KIF11 (Kinesin family member 11), Chlorocebus sabaeus

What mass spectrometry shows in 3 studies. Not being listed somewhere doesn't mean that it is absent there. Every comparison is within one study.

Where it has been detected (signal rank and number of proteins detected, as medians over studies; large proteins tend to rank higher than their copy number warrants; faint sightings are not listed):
* Vero E6 cells (Chlorocebus sabaeus with Severe acute respiratory syndrome coronavirus 2) | rank 750 of 5200 (2 studies, 650 to 860)
* COS-7 cells | rank 1000 of 7900 (1 study)
* Vero E6 cells | rank 1200 of 5100 (2 studies, 520 to 1900)